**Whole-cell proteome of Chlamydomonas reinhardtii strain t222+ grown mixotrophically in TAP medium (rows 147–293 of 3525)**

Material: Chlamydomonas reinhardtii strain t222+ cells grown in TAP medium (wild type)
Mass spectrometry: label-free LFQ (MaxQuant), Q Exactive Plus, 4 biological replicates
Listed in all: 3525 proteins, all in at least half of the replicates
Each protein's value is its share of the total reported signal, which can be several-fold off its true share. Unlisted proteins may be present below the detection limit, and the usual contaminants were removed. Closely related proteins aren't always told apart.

| gene name | description | share (ppm) |
| --- | --- | --- |
| CAT1 | Mono-functional catalase___(1 of 1) 1.11.1.6 - Catalase | 1500 |
| rps2-1 | Small ribosomal subunit protein uS2c | 1500 |
| FTSH1 |  | 1500 |
| FAP103 | Flagellar Associated Protein 103___(1 of 4) K00940 - nucleoside-diphosphate kinase (ndk, NME) | 1500 |
| RPS2 | Cytosolic 80S ribosomal protein S2___(1 of 1) K02981 - small subunit ribosomal protein S2e (RP-S2e, RPS2) | 1500 |
| GSF1 | Ferredoxin-dependent glutamate synthase___(1 of 1) 1.4.7.1 | 1500 |
| AGS1 | Argininosuccinate synthase___(1 of 1) 6.3.4.5 - Argininosuccinate synthase / Citrulline--aspartate ligase | 1500 |
| atpF | ATP synthase subunit b, chloroplastic | 1500 |
| psbH | Photosystem II reaction center protein H | 1500 |
| RPL10A | Cytosolic 80S ribosomal protein L10a___(1 of 1) K02865 - large subunit ribosomal protein L10Ae (RP-L10Ae, RPL10A) | 1400 |
| CPN60A | Chaperonin 60A___(1 of 1) PTHR11353:SF11 - CHAPERONIN 60 SUBUNIT ALPHA 1, CHLOROPLASTIC | 1400 |
| SHMT2 | Serine hydroxymethyltransferase___(1 of 3) 2.1.2.1 - Glycine hydroxymethyltransferase / Threonine aldolase | 1400 |
| ASA3 | Mitochondrial F1F0 ATP synthase associated protein 3 | 1400 |
| STA4 | Starch phosphorylase___(1 of 2) 2.4.1.1 - Glycogen phosphorylase / Polyphosphorylase | 1400 |
| CHLRE_06g285250v5 | Chlorophyll a-b binding protein, chloroplastic | 1400 |
| ch3-II | Histone H3 type 2 | 1300 |
| CHLRE_13g604650v5 | (1 of 1) PTHR10804//PTHR10804:SF11 - PROTEASE FAMILY M24 METHIONYL AMINOPEPTIDASE, AMINOPEPTIDASE P // PROLIFERATION-ASSOCIATED PROTEIN 2G4 | 1300 |
| ATPF2 | ATP synthase subunit b', chloroplastic | 1300 |
| PRKA | Phosphoribulokinase, chloroplastic | 1300 |
| FTSH2 |  | 1300 |
| CHLRE_09g394436v5 | (1 of 1) PF03030 - Inorganic H+ pyrophosphatase (H_PPase) | 1300 |
| RPS13 | Cytosolic 80S ribosomal protein S13___(1 of 1) K02953 - small subunit ribosomal protein S13e (RP-S13e, RPS13) | 1300 |
| GSN1 | Glutamate synthase, NADH-dependent___(1 of 1) 1.4.1.14 | 1300 |
| SEBP1 | Sedoheptulose-1,7-bisphosphatase___(1 of 2) 3.1.3.37 - Sedoheptulose-bisphosphatase / Sedoheptulose-1,7-bisphosphatase | 1300 |
| PETs | Polyprotein of EF-Ts, chloroplastic | 1200 |
| CHC1 | Clathrin Heavy Chain___(1 of 1) K04646 - clathrin heavy chain (CLTC) | 1200 |
| RB47 | Polyadenylate-binding protein RB47___(1 of 1) K13126 - polyadenylate-binding protein (PABPC) | 1200 |
| CRT2 | Calreticulin | 1200 |
| CHLRE_07g343700v5 | dihydrolipoyllysine-residue succinyltransferase | 1200 |
| EFG1 | Chloroplast elongation factor G___(1 of 1) K02355 - elongation factor G (fusA, GFM, EFG) | 1200 |
| ASA2 | Mitochondrial F1F0 ATP synthase associated protein 2 | 1200 |
| RPL27A | Cytosolic 80S ribosomal protein L27a___(1 of 1) K02900 - large subunit ribosomal protein L27Ae (RP-L27Ae, RPL27A) | 1200 |
| RPL5 | Cytosolic 80S ribosomal protein L5___(1 of 1) K02932 - large subunit ribosomal protein L5e (RP-L5e, RPL5) | 1200 |
| RPL19 | Cytosolic 80S ribosomal protein L19___(1 of 1) K02885 - large subunit ribosomal protein L19e (RP-L19e, RPL19) | 1200 |
| RPS5 | Cytosolic 80S ribosomal protein S5___(1 of 1) K02989 - small subunit ribosomal protein S5e (RP-S5e, RPS5) | 1200 |
| ENR1 | Enoyl-[acyl-carrier-protein] reductase___(1 of 1) 1.3.1.9 - Enoyl-[acyl-carrier-protein] reductase (NADH) / NADH-specific enoyl-ACP reductase | 1200 |
| RPL23A | Cytosolic 80S ribosomal protein L23a___(1 of 1) K02893 - large subunit ribosomal protein L23Ae (RP-L23Ae, RPL23A) | 1200 |
| AAD1 | Acetohydroxyacid dehydratase___(1 of 1) 4.2.1.9 - Dihydroxy-acid dehydratase | 1100 |
| MPC5 | Mitochondrial phosphate carrier protein___(1 of 1) K15102 - solute carrier family 25 (mitochondrial phosphate transporter), member 3 (SLC25A3, PHC, PIC) | 1100 |
| CPN60C | Chaperonin 60C___(1 of 1) PTHR11353//PTHR11353:SF80 - CHAPERONIN // SUBFAMILY NOT NAMED | 1100 |
| FBP1 | Fructose-1,6-bisphosphatase___(1 of 1) PTHR30447//PTHR30447:SF0 - FRUCTOSE-1,6-BISPHOSPHATASE CLASS 2 // FRUCTOSE-1,6-BISPHOSPHATASE 1 CLASS 2-RELATED | 1100 |
| ATPVB | Vacuolar ATP synthase subunit B___(1 of 1) K02147 - V-type H+-transporting ATPase subunit B (ATPeV1B, ATP6B) | 1100 |
| RPS17 | Cytosolic 80S ribosomal protein S17___(1 of 1) K02962 - small subunit ribosomal protein S17e (RP-S17e, RPS17) | 1100 |
| CHLRE_03g158900v5 | Dihydrolipoamide acetyltransferase component of pyruvate dehydrogenase complex | 1100 |
| LHCA4 | light-harvesting protein of photosystem I___(1 of 1) K08908 - light-harvesting complex I chlorophyll a/b binding protein 2 (LHCA2) | 1100 |
| CHLRE_14g619133v5 | (1 of 1) K00234 - succinate dehydrogenase (ubiquinone) flavoprotein subunit (SDHA, SDH1) | 1100 |
| RPL22 | Cytosolic 80S ribosomal protein L22___(1 of 1) K02891 - large subunit ribosomal protein L22e (RP-L22e, RPL22) | 1100 |
| CYN38 | Peptidyl-prolyl cis-trans isomerase, cyclophilin-type___(1 of 1) PTHR11071:SF236 - PEPTIDYL-PROLYL CIS-TRANS ISOMERASE CYP38, CHLOROPLASTIC | 1100 |
| rpl2 | Large ribosomal subunit protein uL2c | 1100 |
| GLN1 | Glutamine synthetase___(1 of 2) PTHR20852:SF50 - GLUTAMINE SYNTHETASE CYTOSOLIC ISOZYME 1-1-RELATED | 1100 |
| ACP2 | Acyl-carrier protein 2___(1 of 1) PTHR20863:SF28 - ACYL CARRIER PROTEIN 4, CHLOROPLASTIC | 1100 |
| ALD8 | Aldehyde dehydrogenase___(1 of 1) 1.2.1.27 - Methylmalonate-semialdehyde dehydrogenase (CoA acylating) / MSDH | 1000 |
| ATO1 | Acetyl-CoA acyltransferase___(1 of 1) 2.3.1.16 - Acetyl-CoA C-acyltransferase / Beta-ketothiolase | 1000 |
| PGM1 | Phosphoglycerate mutase, 2,3-bisphosphoglycerate-independent___(1 of 1) K15633 - 2,3-bisphosphoglycerate-independent phosphoglycerate mutase (gpmI) | 1000 |
| PHC2 | Pherophorin-chlamydomonas homolog 2___(1 of 70) PF12499 - Pherophorin (DUF3707) | 1000 |
| PURA | Adenylosuccinate synthetase, chloroplastic | 1000 |
| PSAH | Photosystem I reaction center subunit VI, chloroplastic | 1000 |
| CHLRE_16g660150v5 | (1 of 1) K02969 - small subunit ribosomal protein S20e (RP-S20e, RPS20) | 1000 |
| GCST | Glycine cleavage system, T protein___(1 of 1) K00605 - aminomethyltransferase (gcvT, AMT) | 1000 |
| CHLRE_01g054500v5 | (1 of 1) 1.6.1.2 - NAD(P)(+) transhydrogenase (Re/Si-specific) / Transhydrogenase | 1000 |
| RPS25 | Cytosolic 80S ribosomal protein S25___(1 of 1) K02975 - small subunit ribosomal protein S25e (RP-S25e, RPS25) | 1000 |
| ATP3 | Mitochondrial F1F0 ATP synthase, gamma subunit___(1 of 1) K02136 - F-type H+-transporting ATPase subunit gamma (ATPeF1G, ATP5C1, ATP3) | 1000 |
| CPN60B2 | Chaperonin 60B2___(1 of 3) K04077 - chaperonin GroEL (groEL, HSPD1) | 1000 |
| RPL18 | Cytosolic 80S ribosomal protein L18___(1 of 1) K02883 - large subunit ribosomal protein L18e (RP-L18e, RPL18) | 1000 |
| UGD2 | UDP-glucose dehydrogenase___(1 of 3) 1.1.1.22 - UDP-glucose 6-dehydrogenase | 1000 |
| FAP357 | Flagellar Asociated Protein 357___(1 of 1) K03626 - nascent polypeptide-associated complex subunit alpha (EGD2, NACA) | 990 |
| RPS19 | Cytosolic 80S ribosomal protein S19___(1 of 1) K02966 - small subunit ribosomal protein S19e (RP-S19e, RPS19) | 990 |
| CHLRE_01g055408v5 | (1 of 3) K01895 - acetyl-CoA synthetase (ACSS, acs) | 990 |
| PRPS5 | Chloroplast Ribosomal Protein S5___(1 of 2) K02988 - small subunit ribosomal protein S5 (RP-S5, MRPS5, rpsE) | 980 |
| STA1 |  | 980 |
| PSRP3 | Plastid-specific ribosomal protein 3___(1 of 1) K19032 - 30S ribosomal protein 3 (PSRP3) | 980 |
| TIC62 | possible chloroplast protein translocon component Tic62___(1 of 2) PTHR14194:SF71 - PRESTALK A DIFFERENTIATION PROTEIN A | 970 |
| MDY5 | NADP-Malate Dehydrogenase___(1 of 1) 1.1.1.82 | 970 |
| PST1 | Phosphoserine aminotransferase___(1 of 1) 2.6.1.52 - Phosphoserine transaminase / PSAT | 970 |
| LHCA3 | light-harvesting chlorophyll-a/b protein of photosystem I (Type III)___(1 of 1) PTHR21649:SF14 - PSI TYPE III CHLOROPHYLL A/B-BINDING PROTEIN | 970 |
| TSG1 | Glycyl-tRNA synthetase___(1 of 1) K01880 - glycyl-tRNA synthetase (GARS, glyS1) | 960 |
| CHLREDRAFT_126059 | Small ribosomal subunit protein uS2 | 960 |
| LHCA2 | Light-harvesting protein of photosystem I___(1 of 24) PTHR21649 - CHLOROPHYLL A/B BINDING PROTEIN | 960 |
| EIF5A | Eukaryotic initiation factor, eIF-5A___(1 of 1) K03263 - translation initiation factor 5A (EIF5A) | 960 |
| CHLRE_11g467578v5 | (1 of 1) K02903 - large subunit ribosomal protein L28e (RP-L28e, RPL28) | 940 |
| RPS11 | Cytosolic 80S ribosomal protein S11___(1 of 1) K02949 - small subunit ribosomal protein S11e (RP-S11e, RPS11) | 940 |
| ASA4 | Mitochondrial F1F0 ATP synthase associated protein 4 | 940 |
| STA6 | ADP-glucose pyrophosphorylase small subunit___(1 of 1) PTHR22572//PTHR22572:SF79 - SUGAR-1-PHOSPHATE GUANYL TRANSFERASE // SUBFAMILY NOT NAMED | 940 |
| IDH2 | Isocitrate dehydrogenase, NAD-dependent___(1 of 2) 1.1.1.41 | 930 |
| KAS1 |  | 930 |
| CAM1 | Calmodulin | 930 |
| CYN19-2 | Cyclophilin___(1 of 4) K01802 - peptidylprolyl isomerase (E5.2.1.8) | 920 |
| RPL17 | Cytosolic 80S ribosomal protein L17___(1 of 1) K02880 - large subunit ribosomal protein L17e (RP-L17e, RPL17) | 920 |
| AST3 | Aspartate aminotransferase___(1 of 1) K00811 - aspartate aminotransferase, chloroplastic (ASP5) | 910 |
| CAS1 | Rhodanese-like Ca-sensing receptor___(1 of 25) PF00581 - Rhodanese-like domain (Rhodanese) | 910 |
| ppa1 | Soluble inorganic pyrophosphatase 1, chloroplastic | 900 |
| NOP1 | Nucleolar protein, Component of C/D snoRNPs___(1 of 1) K14563 - rRNA 2-O-methyltransferase fibrillarin (NOP1, FBL) | 900 |
| HCD1 | 3-hydroxyacyl-CoA dehydrogenase___(1 of 1) 5.1.2.3 - 3-hydroxybutyryl-CoA epimerase | 890 |
| CDC48 | Cell Division Cycle protein 48___(1 of 1) K13525 - transitional endoplasmic reticulum ATPase (VCP, CDC48) | 890 |
| CHLRE_10g433600v5 | methylenetetrahydrofolate reductase (NADH) | 890 |
| RPL15 | Cytosolic 80S ribosomal protein L15___(1 of 1) K02877 - large subunit ribosomal protein L15e (RP-L15e, RPL15) | 890 |
| AAA1 | Plastidic ADP/ATP translocase___(1 of 3) K03301 - ATP:ADP antiporter, AAA family (TC.AAA) | 880 |
| FAP124 | Flagellar Associated Protein 124___(1 of 1) K03178 - ubiquitin-activating enzyme E1 (UBE1, UBA1) | 880 |
| PSB27 | conserved expressed protein involved in PSII biogenesis___(1 of 1) K08902 - photosystem II Psb27 protein (psb27) | 880 |
| CHLRE_06g275100v5 | Nucleolin___(1 of 1) K11294 - nucleolin (NCL, NSR1) | 870 |
| RPL36 | Cytosolic 80S ribosomal protein L36___(1 of 1) K02920 - large subunit ribosomal protein L36e (RP-L36e, RPL36) | 860 |
| CYC1 | Cytochrome c | 850 |
| NUOS1 | NADH:ubiquinone oxidoreductase 76 kDa subunit___(1 of 1) K03934 - NADH dehydrogenase (ubiquinone) Fe-S protein 1 (NDUFS1) | 850 |
| RPL11 | Cytosolic 80S ribosomal protein L11___(1 of 1) K02868 - large subunit ribosomal protein L11e (RP-L11e, RPL11) | 840 |
| RPS10 | Cytosolic 80S ribosomal protein S10___(1 of 1) K02947 - small subunit ribosomal protein S10e (RP-S10e, RPS10) | 830 |
| DLD1 | Dihydrolipoyl dehydrogenase___(1 of 1) PTHR22912:SF151 - DIHYDROLIPOYL DEHYDROGENASE, MITOCHONDRIAL | 820 |
| UBQ2 | Bi-ubiquitin___(1 of 1) K12158 - ubiquitin-like protein Nedd8 (NEDD8) | 820 |
| TSA1 | Alanyl-tRNA-synthetase___(1 of 1) PTHR11777//PTHR11777:SF18 - ALANYL-TRNA SYNTHETASE // ALANINE--TRNA LIGASE, CYTOPLASMIC | 820 |
| HSP70E | Heat shock protein 70E___(1 of 1) K09489 - heat shock 70kDa protein 4 (HSPA4) | 820 |
| TAL1 | Transaldolase___(1 of 1) PTHR10683//PTHR10683:SF6 - TRANSALDOLASE // TRANSALDOLASE-RELATED | 810 |
| HSP70C | Heat shock protein 70C___(1 of 1) K04043 - molecular chaperone DnaK (dnaK) | 800 |
| CHLRE_17g705000v5 | Uncharacterized protein | 800 |
| GYD1 | Glycolate dehydrogenase___(1 of 1) K18930 - D-lactate dehydrogenase (dld) | 800 |
| NOP56 | Nucleolar protein, Component of C/D snoRNPs___(1 of 1) K14564 - nucleolar protein 56 (NOP56) | 790 |
| SGA1 |  | 790 |
| CHLRE_12g490350v5 | 4-hydroxy-3-methylbut-2-en-1-yl diphosphate synthase (ferredoxin), chloroplastic | 790 |
| TSN1 | Aspartyl-tRNA synthetase___(1 of 1) 6.1.1.22 - Asparagine--tRNA ligase / Asparaginyl-tRNA synthetase | 780 |
| RPL12 | Cytosolic 80S ribosomal protein L12___(1 of 1) K02870 - large subunit ribosomal protein L12e (RP-L12e, RPL12) | 780 |
| CCP1 |  | 780 |
| RPL26 | Cytosolic 80S ribosomal protein L26___(1 of 1) K02898 - large subunit ribosomal protein L26e (RP-L26e, RPL26) | 780 |
| COPA1 | Alpha subunit of COP-I complex___(1 of 1) K05236 - coatomer protein complex, subunit alpha (xenin) (COPA) | 760 |
| CHLRE_09g393358v5 | (1 of 1) K13199 - plasminogen activator inhibitor 1 RNA-binding protein (SERBP1) | 760 |
| PSRP1 | Plastid-specific ribosomal protein 1___(1 of 1) PTHR33231//PTHR33231:SF1 - FAMILY NOT NAMED // 30S RIBOSOMAL PROTEIN-RELATED | 750 |
| EIF3C | Eukaryotic translation initiation factor 3, subunit C___(1 of 1) K03252 - translation initiation factor 3 subunit C (EIF3C) | 750 |
| FBP2 | Fructose-1,6-bisphosphatase___(1 of 1) K03841 - fructose-1,6-bisphosphatase I (FBP, fbp) | 750 |
| RPL24 | Cytosolic 80S ribosomal protein L4___(1 of 1) PTHR10792:SF1 - 60S RIBOSOMAL PROTEIN L24 | 750 |
| PHO1 | Alkaline phosphatase___(1 of 1) PTHR11575//PTHR11575:SF29 - 5-NUCLEOTIDASE-RELATED // SUBFAMILY NOT NAMED | 740 |
| PETO | Cytochrome b6-f complex subunit petO, chloroplastic | 740 |
| RPL21 | Cytosolic 80S ribosomal protein L21___(1 of 1) K02889 - large subunit ribosomal protein L21e (RP-L21e, RPL21) | 740 |
| CYN20-3 | Cyclophilin___(1 of 5) K03768 - peptidyl-prolyl cis-trans isomerase B (cyclophilin B) | 740 |
| THS1 | Threonine synthase___(1 of 1) 4.2.3.1 - Threonine synthase | 740 |
| CHLRE_03g213537v5 | (1 of 1) K01527 - nascent polypeptide-associated complex subunit beta (EGD1, BTF3) | 740 |
| ADK4 | Adenylate kinase___(1 of 1) PTHR23359//PTHR23359:SF99 - NUCLEOTIDE KINASE // SUBFAMILY NOT NAMED | 730 |
| CHLRE_48g761197v5 | (1 of 2) K02906 - large subunit ribosomal protein L3 (RP-L3, MRPL3, rplC) | 730 |
| CHLRE_09g416350v5 | Nucleosome assembly protein___(1 of 2) K11279 - nucleosome assembly protein 1-like 1 (NAP1L1, NRP) | 730 |
| AHD1 | Bifunctional aspartate kinase/homoserine dehydrogenase___(1 of 2) K12524 - bifunctional aspartokinase / homoserine dehydrogenase 1 (thrA) | 730 |
| CHLRE_01g050950v5 | (1 of 1) 1.3.1.83 - Geranylgeranyl diphosphate reductase / Geranylgeranyl reductase | 720 |
| FAP162 | Flagellar Associated Protein 162 | 720 |
| MCT1 | Malonyl-CoA:acyl-carrier-protein transacylase___(1 of 2) K00645 - fabD | 720 |
| CHLRE_11g477950v5 | (1 of 4) PTHR16222//PTHR16222:SF17 - ADP-RIBOSYLGLYCOHYDROLASE // SUBFAMILY NOT NAMED | 710 |
| SODA | Superoxide dismutase [Mn], mitochondrial | 710 |
| CHLRE_13g566000v5 | Putative monofunctional formate-tetrahydrofolate ligase___(1 of 1) 6.3.4.3 - Formate--tetrahydrofolate ligase / Tetrahydrofolic formylase | 710 |
| RPS24 | Cytosolic 80S ribosomal protein S24___(1 of 1) K02974 - small subunit ribosomal protein S24e (RP-S24e, RPS24) | 710 |
| UAP56 | Exon junction complex component, UAP56 DEAD/DEAH box helicase homolog___(1 of 1) K12812 - ATP-dependent RNA helicase UAP56/SUB2 (UAP56, BAT1, SUB2) | 700 |
| PYC1 | Pyruvate carboxylase___(1 of 1) 6.4.1.1 - Pyruvate carboxylase / Pyruvic carboxylase | 700 |
| PRPL6 | Chloroplast ribosomal protein L6___(1 of 1) K02933 - large subunit ribosomal protein L6 (RP-L6, MRPL6, rplF) | 700 |
| CHLRE_10g430501v5 | (1 of 1) PTHR22904//PTHR22904:SF331 - TPR REPEAT CONTAINING PROTEIN // CARBOXYLATE CLAMP-TETRATRICOPEPTIDE REPEAT PROTEIN | 700 |